**MerR-family transcriptional regulator (SSHG_03108) in Streptomyces albus**

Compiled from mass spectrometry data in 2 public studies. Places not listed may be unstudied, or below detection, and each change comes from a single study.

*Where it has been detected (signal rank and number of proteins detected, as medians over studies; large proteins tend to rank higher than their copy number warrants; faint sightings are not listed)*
• cultured cells | #320 of 1700 (2 studies, 220 to 430)

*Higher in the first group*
• 1 copy of CYP119 vs control strain without CYP119, in Streptomyces albus cultures grown in test tubes for 1 day: 3.2x (n=6)
• 3 copies of CYP119 vs control strain without CYP119, in Streptomyces albus cultures grown in test tubes for 1 day: 3.2x (n=6)